Title: Drosophila melanogaster sphe – trypsin [Q9VXC8]

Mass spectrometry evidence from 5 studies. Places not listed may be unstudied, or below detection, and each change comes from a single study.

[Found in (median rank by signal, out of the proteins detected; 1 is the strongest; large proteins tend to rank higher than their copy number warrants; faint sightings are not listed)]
- midgut | rank 350 of 1900 (2 studies, 250 to 450)
- larva | rank 3200 of 5000 (1 study)

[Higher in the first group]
- heterozygous dilp1 mutation vs mtDNA mutator alone — whole third instar Drosophila melanogaster larvae — 1.7-fold (n=4)

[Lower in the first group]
- P. entomophila infection (6 h) vs uninfected — dissected guts of adult male Drosophila melanogaster — 2.8-fold (n=5)
- P. entomophila infection (16 h) vs uninfected — dissected guts of adult male Drosophila melanogaster — 5.3-fold (n=5)
- P. entomophila infection (16 h) vs uninfected — dissected guts of adult female Drosophila melanogaster — 7.7-fold (n=5)
- 0 h RPF vs -4 h RPF — midguts of w1118 Drosophila melanogaster animals — 2.1-fold (n=4)